Homocitric acid

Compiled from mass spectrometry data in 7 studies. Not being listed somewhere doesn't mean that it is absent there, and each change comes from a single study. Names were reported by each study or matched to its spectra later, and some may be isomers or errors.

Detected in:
liver (Mus musculus): 2 studies
cultured cells (Bacillus subtilis): 1 study
liver (Homo sapiens): 1 study
urine (Homo sapiens): 1 study
bladder (Mus musculus): 1 study
brain (Mus musculus): 1 study
heart (Mus musculus): 1 study
kidney (Mus musculus): 1 study
lung (Mus musculus): 1 study
spleen (Mus musculus): 1 study
thymus (Mus musculus): 1 study
tongue (Mus musculus): 1 study
blood plasma (Mus musculus): 1 study
skeletal muscle (Mus musculus): 1 study
fruit (Prunus armeniaca): 1 study

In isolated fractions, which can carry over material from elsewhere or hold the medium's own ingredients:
erythrocyte culture medium, culture medium (Homo sapiens): 1 study
erythrocyte culture medium, culture medium (Homo sapiens with Babesia divergens): 1 study

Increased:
Bacillus subtilis sodA mutant cells grown in LB | 0.15 mM MnCl2 vs untreated | 1.8× (n=3)
Bacillus subtilis yqgC mutant cells grown in LB | 0.15 mM MnCl2 vs untreated | 1.6× (n=3)
Bacillus subtilis CU1065 cells grown in LB | 0.15 mM MnCl2 for 60 min vs untreated, sodA deletion | 2.1× (n=3)
Bacillus subtilis CU1065 cells grown in LB | 0.15 mM MnCl2 for 60 min vs untreated, yqgC deletion | 2.6× (n=3)

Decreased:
Bacillus subtilis mneP mneS mutant cells grown in LB | 0.15 mM MnCl2 vs untreated | 3.7× (n=3)
Bacillus subtilis yqgC sodA double mutant cells grown in LB | 0.15 mM MnCl2 vs untreated | 4.2× (n=3)
Bacillus subtilis yqgC sodA double mutant cells grown in LB vs Bacillus subtilis CU1065 cells grown in LB | yqgC sodA mutant vs wild type, both with 0.15 mM MnCl2 | 4.2× (n=3)
Bacillus subtilis CU1065 cells grown in LB | 0.15 mM MnCl2 for 60 min vs untreated, mneP mneS deletion | 3.2× (n=3)
Bacillus subtilis CU1065 cells grown in LB | 0.15 mM MnCl2 for 60 min vs untreated, yqgC sodA deletion | 2.7× (n=3)